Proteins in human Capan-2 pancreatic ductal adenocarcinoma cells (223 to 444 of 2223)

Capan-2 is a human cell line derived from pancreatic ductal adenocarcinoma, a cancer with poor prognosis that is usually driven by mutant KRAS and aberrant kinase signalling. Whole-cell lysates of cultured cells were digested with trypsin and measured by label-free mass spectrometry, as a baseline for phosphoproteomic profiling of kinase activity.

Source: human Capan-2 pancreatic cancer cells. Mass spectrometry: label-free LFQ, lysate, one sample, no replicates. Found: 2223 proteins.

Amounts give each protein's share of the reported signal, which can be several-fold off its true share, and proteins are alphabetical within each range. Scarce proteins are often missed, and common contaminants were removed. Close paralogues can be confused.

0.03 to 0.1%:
Very long-chain specific acyl-CoA dehydrogenase, mitochondrial (ACADVL)
Acetyl-CoA acetyltransferase, mitochondrial (ACAT1)
ATP-citrate synthase (ACLY)
Alpha-actinin-1 (ACTN1/ACTN2)
Actin-related protein 2 (ACTR2)
Activator of 90 kDa heat shock protein ATPase homolog 1 (AHSA1)
Annexin A11 (ANXA11/ANXA13)
DNA repair nuclease/redox regulator APEX1 (APEX1)
Adenine phosphoribosyltransferase (APRT)
Coatomer subunit delta (ARCN1)
ADP-ribosylation factor 1 (ARF1/ARF3)
ADP-ribosylation factor 4 (ARF4)
Rho GDP-dissociation inhibitor 1 (ARHGDIA)
Actin-related protein 2/3 complex subunit 1B (ARPC1B)
Beta-2-microglobulin (B2M)
Barrier-to-autointegration factor (BANF1)
Flavin reductase (NADPH) (BLVRB)
Calcyclin-binding protein (CACYBP)
Calumenin (CALU)
Cullin-associated NEDD8-dissociated protein 1 (CAND1/CAND2)
Calnexin (CANX)
Calpain-1 catalytic subunit (CAPN1)
Calpain small subunit 1 (CAPNS1/CAPNS2)
F-actin-capping protein subunit alpha-1 (CAPZA1)
Chromobox protein homolog 3 (CBX3)
T-complex protein 1 subunit gamma (CCT3)
T-complex protein 1 subunit delta (CCT4)
CD59 glycoprotein (CD59)
CD9 antigen (CD9)
Cadherin-1 (CDH1)
Coatomer subunit alpha (COPA)
Coatomer subunit beta (COPB1)
Coatomer subunit beta' (COPB2)
Coatomer subunit gamma-1 (COPG1)
Cellular retinoic acid-binding protein 2 (CRABP2/CRABP1)
Citrate synthase, mitochondrial (CS)
Catenin beta-1 (CTNNB1)
Cathepsin B (CTSB)
Dipeptidyl peptidase 1 (CTSC)
Aspartate--tRNA ligase, cytoplasmic (DARS1)
Probable ATP-dependent RNA helicase DDX17 (DDX17)
ATP-dependent RNA helicase DDX3X (DDX3X/DDX3Y/DDX4)
Probable ATP-dependent RNA helicase DDX5 (DDX5)
Destrin (DSTN)
Delta(3,5)-Delta(2,4)-dienoyl-CoA isomerase, mitochondrial (ECH1)
Enoyl-CoA hydratase, mitochondrial (ECHS1)
Elongation factor 1-alpha 2 (EEF1A2)
Elongation factor 1-beta (EEF1B2)
116 kDa U5 small nuclear ribonucleoprotein component (EFTUD2)
Eukaryotic translation initiation factor 2 subunit 3 (EIF2S3/EIF2S3B)
Eukaryotic translation initiation factor 3 subunit A (EIF3A)
Eukaryotic translation initiation factor 3 subunit B (EIF3B)
Eukaryotic translation initiation factor 4 gamma 1 (EIF4G1)
Eukaryotic translation initiation factor 4H (EIF4H)
Eukaryotic translation initiation factor 6 (EIF6)
Epithelial cell adhesion molecule (EPCAM)
Enhancer of rudimentary homolog (ERH)
Endoplasmic reticulum resident protein 29 (ERP29)
Electron transfer flavoprotein subunit beta (ETFB)
Fatty acid-binding protein 5 (FABP5/FABP5P3)
Peptidyl-prolyl cis-trans isomerase FKBP1A (FKBP1A)
Peptidyl-prolyl cis-trans isomerase FKBP4 (FKBP4)
Far upstream element-binding protein 1 (FUBP1)
RNA-binding protein FUS (FUS)
Ras GTPase-activating protein-binding protein 1 (G3BP1)
Glucose-6-phosphate 1-dehydrogenase (G6PD)
Trifunctional purine biosynthetic protein adenosine-3 (GART)
Glutamate dehydrogenase 1, mitochondrial (GLUD1/GLUD2)
GMP synthase [glutamine-hydrolyzing] (GMPS)
Guanine nucleotide-binding protein G(I)/G(S)/G(T) subunit beta-2 (GNB2/LZTS2)
Aspartate aminotransferase, mitochondrial (GOT2)
Eukaryotic peptide chain release factor GTP-binding subunit ERF3A (GSPT1/GSPT2)
Glutathione S-transferase omega-1 (GSTO1)
Histone H1.5 (H1-5)
Hydroxyacyl-coenzyme A dehydrogenase, mitochondrial (HADH)
Trifunctional enzyme subunit beta, mitochondrial (HADHB)
Vigilin (HDLBP)
Adenosine 5'-monophosphoramidase HINT1 (HINT1)
High mobility group protein B2 (HMGB2)
Heterogeneous nuclear ribonucleoprotein A0 (HNRNPA0)
Heterogeneous nuclear ribonucleoprotein A/B (HNRNPAB)
Heterogeneous nuclear ribonucleoprotein H3 (HNRNPH3)
Peroxisomal multifunctional enzyme type 2 (HSD17B4)
Heat shock-related 70 kDa protein 2 (HSPA2)
Isoleucine--tRNA ligase, cytoplasmic (IARS1)
Interleukin enhancer-binding factor 2 (ILF2)
Interleukin enhancer-binding factor 3 (ILF3)
MICOS complex subunit MIC60 (IMMT)
Inosine-5'-monophosphate dehydrogenase 2 (IMPDH2)
Importin-5 (IPO5/RANBP6)
Importin-7 (IPO7)
Integrin alpha-6 (ITGA6)
Lysine--tRNA ligase (KARS1)
Far upstream element-binding protein 2 (KHSRP)
Lysosome-associated membrane glycoprotein 1 (LAMP1)
Neutrophil gelatinase-associated lipocalin (LCN2)
Galectin-1 (LGALS1)
Galectin-3 (LGALS3)
Galectin-3-binding protein (LGALS3BP)
LIM domain and actin-binding protein 1 (LIMA1)
Lamin-B2 (LMNB2)
Microtubule-associated protein RP/EB family member 1 (MAPRE1)
S-adenosylmethionine synthase isoform type-2 (MAT2A/MAT1A)
DNA replication licensing factor MCM3 (MCM3)
DNA replication licensing factor MCM6 (MCM6)
Metallothionein-2 (MT2A/MT1G/MT1H/…)
Myotrophin (MTPN)
Mucin-1 (MUC1)
Myosin regulatory light chain 12A (MYL12A/MYL12B)
Nascent polypeptide-associated complex subunit alpha (NACA/NACA4P)
Nuclear autoantigenic sperm protein (NASP)
Non-POU domain-containing octamer-binding protein (NONO)
Nuclear mitotic apparatus protein 1 (NUMA1)
Nuclear transport factor 2 (NUTF2)
Poly(rC)-binding protein 1 (PCBP1)
Programmed cell death 6-interacting protein (PDCD6IP)
Pyridoxal kinase (PDXK)
ATP-dependent 6-phosphofructokinase, platelet type (PFKP)
Profilin-2 (PFN2)
6-phosphogluconate dehydrogenase, decarboxylating (PGD)
6-phosphogluconolactonase (PGLS)
Prohibitin-2 (PHB2)
Perilipin-3 (PLIN3)
Plastin-3 (PLS3)
Inorganic pyrophosphatase (PPA1)
Periplakin (PPL/ABT1/CEP78)
Serine/threonine-protein phosphatase PP1-alpha catalytic subunit (PPP1CA)
Serine/threonine-protein phosphatase 2A 65 kDa regulatory subunit A alpha isoform (PPP2R1A)
Thioredoxin-dependent peroxide reductase, mitochondrial (PRDX3)
Proteasome subunit alpha type-3 (PSMA3)
Proteasome subunit alpha type-4 (PSMA4)
Proteasome subunit alpha type-5 (PSMA5)
Proteasome subunit alpha type-6 (PSMA6)
Proteasome subunit alpha type-7 (PSMA7/PSMA8)
Proteasome subunit beta type-1 (PSMB1)
Proteasome subunit beta type-2 (PSMB2)
26S proteasome non-ATPase regulatory subunit 2 (PSMD2)
Proteasome activator complex subunit 1 (PSME1)
Prostaglandin E synthase 3 (PTGES3)
Ras-related protein Rab-11B (RAB11B/RAB11A)
Ras-related protein Rab-1A (RAB1A/RAB15)
Ras-related C3 botulinum toxin substrate 1 (RAC1/RAC3)
Arginine--tRNA ligase, cytoplasmic (RARS1)
Histone-binding protein RBBP4 (RBBP4)
RNA-binding motif protein, X chromosome (RBMX/RBMXL2/RCOR2/…)
Protein RCC2 (RCC2)
Reticulocalbin-1 (RCN1)
Transforming protein RhoA (RHOA)
Chaperone Ric-8A (RIC8A)
Large ribosomal subunit protein uL16 (RPL10/RPL10L)
Large ribosomal subunit protein uL1 (RPL10A)
Large ribosomal subunit protein uL5 (RPL11)
Large ribosomal subunit protein eL13 (RPL13)
Large ribosomal subunit protein uL13 (RPL13A/RPL13AP3)
Large ribosomal subunit protein eL15 (RPL15)
Large ribosomal subunit protein uL22 (RPL17)
Large ribosomal subunit protein eL18 (RPL18)
Large ribosomal subunit protein eL20 (RPL18A)
Large ribosomal subunit protein eL19 (RPL19)
Large ribosomal subunit protein eL22 (RPL22)
Large ribosomal subunit protein uL23 (RPL23A/ZNF622)
Large ribosomal subunit protein eL27 (RPL27)
Large ribosomal subunit protein uL15 (RPL27A)
Large ribosomal subunit protein eL28 (RPL28)
Large ribosomal subunit protein eL32 (RPL32)
Large ribosomal subunit protein eL34 (RPL34)
Large ribosomal subunit protein uL18 (RPL5)
Large ribosomal subunit protein uL2 (RPL8)
Large ribosomal subunit protein P1 (RPLP1)
Dolichyl-diphosphooligosaccharide--protein glycosyltransferase subunit 1 (RPN1)
Small ribosomal subunit protein uS17 (RPS11)
Small ribosomal subunit protein uS15 (RPS13)
Small ribosomal subunit protein uS13 (RPS18)
Small ribosomal subunit protein eS19 (RPS19)
Small ribosomal subunit protein eS21 (RPS21)
Small ribosomal subunit protein eS25 (RPS25)
Small ribosomal subunit protein uS7 (RPS5)
Small ribosomal subunit protein eS6 (RPS6)
RuvB-like 1 (RUVBL1)
RuvB-like 2 (RUVBL2)
Protein S100-A10 (S100A10)
Septin-2 (SEPTIN2)
Septin-7 (SEPTIN7)
Septin-9 (SEPTIN9)
Leukocyte elastase inhibitor (SERPINB1)
Splicing factor 3B subunit 1 (SF3B1)
Splicing factor 3B subunit 3 (SF3B3)
ADP/ATP translocase 2 (SLC25A5)
Small nuclear ribonucleoprotein Sm D2 (SNRPD2)
Superoxide dismutase [Cu-Zn] (SOD1)
Spectrin beta chain, non-erythrocytic 1 (SPTBN1)
Sorcin (SRI)
Serine/arginine-rich splicing factor 1 (SRSF1)
Serine/arginine-rich splicing factor 2 (SRSF2)
Serine/arginine-rich splicing factor 3 (SRSF3)
Serine/arginine-rich splicing factor 6 (SRSF6)
Lupus La protein (SSB)
Single-stranded DNA-binding protein, mitochondrial (SSBP1)
Activated RNA polymerase II transcriptional coactivator p15 (SUB1)
Sulfotransferase 1A4 (SULT1A4/SULT1A3/SULT1A1)
Small ubiquitin-related modifier 2 (SUMO2/SUMO4)
FACT complex subunit SPT16 (SUPT16H)
Heterogeneous nuclear ribonucleoprotein Q (SYNCRIP)
Tumor-associated calcium signal transducer 2 (TACSTD2)
Threonine--tRNA ligase 1, cytoplasmic (TARS1/TARS3)
Tubulin-specific chaperone A (TBCA)
T-complex protein 1 subunit alpha (TCP1)
Tight junction protein 2 (TJP2)
Talin-1 (TLN1)
Tumor protein D54 (TPD52L2)
Tropomyosin beta chain (TPM2)
Translationally-controlled tumor protein (TPT1/TPT1P8)
Transcription intermediary factor 1-beta (TRIM28)
Tubulin--tyrosine ligase-like protein 12 (TTLL12)
Tubulin beta-2B chain (TUBB2B)
Tubulin beta-8 chain (TUBB8)
Ubiquitin carboxyl-terminal hydrolase 5 (USP5)
Vasodilator-stimulated phosphoprotein (VASP)
Non-selective voltage-gated ion channel VDAC2 (VDAC2)
Vacuolar protein sorting-associated protein 35 (VPS35)
Exportin-1 (XPO1)
Y-box-binding protein 1 (YBX1)